ade1, Bifunctional purine biosynthetic protein ADE1, Schizosaccharomyces pombe [P20772]

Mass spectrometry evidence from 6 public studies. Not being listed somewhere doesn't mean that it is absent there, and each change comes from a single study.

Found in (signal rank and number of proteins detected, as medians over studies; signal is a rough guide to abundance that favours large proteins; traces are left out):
cultured cells — no. 230 of 1800 (4 studies, 160 to 310)

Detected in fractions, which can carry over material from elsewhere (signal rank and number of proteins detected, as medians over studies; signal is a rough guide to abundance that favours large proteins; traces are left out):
cultured cells, culture medium — no. 780 of 2800 (1 study)

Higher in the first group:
culture medium of Schizosaccharomyces pombe cells grown in defined synthetic medium for 12 h | phosphate starvation for 12 h vs phosphate-replete medium | 3.9-fold (n=3)

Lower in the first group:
fission yeast p41-nmt1:slp1 cells grown in EMM | thiamine (4 h, slp1 repression) vs 0 h | 1.7-fold (n=4)
fission yeast p41-nmt1:slp1 cells grown in EMM | thiamine (5 h, slp1 repression) vs 0 h | 1.7-fold (n=4)
fission yeast p41-nmt1:slp1 cells grown in EMM | thiamine (6 h, slp1 repression) vs 0 h | 1.9-fold (n=4)
Schizosaccharomyces pombe whole-cell lysates | phosphate-free medium for 8 h vs before starvation | 1.7-fold
Schizosaccharomyces pombe whole-cell lysates | phosphate-free medium for 12 h vs before starvation | 1.7-fold
Schizosaccharomyces pombe whole-cell lysates | phosphate-free medium for 24 h vs before starvation | 1.8-fold